Title: SPC25, Kinetochore protein SPC25 in Gallus gallus

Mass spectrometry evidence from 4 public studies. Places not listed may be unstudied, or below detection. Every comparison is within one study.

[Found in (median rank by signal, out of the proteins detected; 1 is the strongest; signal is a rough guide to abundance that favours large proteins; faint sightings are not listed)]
- DT40 cells: rank 2200 of 5100 (2 studies, 2000 to 2400)
- bursa of Fabricius (Gallus gallus with Reticuloendotheliosis virus): rank 3800 of 5600 (1 study)
- midbrain: rank 3900 of 5800 (1 study)